# Atorvastatin treatment and lipids of human dedifferentiated liposarcoma cell lines, negative-ion lipidomics

Patient-derived dedifferentiated liposarcoma cell lines, which vary in how strongly the p53 inhibitor MDM2 is amplified, were cultured with or without atorvastatin for 72 hours. Lipid extracts were separated by reversed-phase chromatography and measured by negative-mode electrospray on a quadrupole time-of-flight mass spectrometer, which suits ceramides and acidic phospholipids. Atorvastatin blocks HMG-CoA reductase and thereby cholesterol synthesis.

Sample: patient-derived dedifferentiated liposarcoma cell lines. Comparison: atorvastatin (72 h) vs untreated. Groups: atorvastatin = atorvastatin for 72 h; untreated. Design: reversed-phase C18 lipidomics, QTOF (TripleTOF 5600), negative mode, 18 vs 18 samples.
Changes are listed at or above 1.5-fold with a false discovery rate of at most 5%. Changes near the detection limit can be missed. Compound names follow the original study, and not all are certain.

Of 196 compounds tested, 8 were higher and 1 lower in “atorvastatin” than in “untreated”.

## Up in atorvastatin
Cer 18:0;O2/16:0: 2.4x; Cer 18:1;O2/18:0: 1.9x; PE O-18:0/20:4: 1.9x; Cer 18:1;O2/22:0: 1.8x; Cer 18:1;O2/16:0: 1.7x; Cer 18:1;O2/14:0: 1.7x; Cer 18:2;O2/24:1: 1.6x; Cer 18:2;O2/16:0: 1.6x.

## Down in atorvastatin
PG 16:1_18:1: 1.6x.

Ceramides dominate the increases, including the dihydroceramide Cer 18:0;O2/16:0 and several species with 14:0 to 24:1 acyl chains, pointing to a build-up along the de novo sphingolipid pathway. Statins have reported off-target effects on sphingolipid metabolism. The 18 replicates per group are triplicate cultures of six lines; because the lines differ markedly at baseline, the change is an average over heterogeneous cells.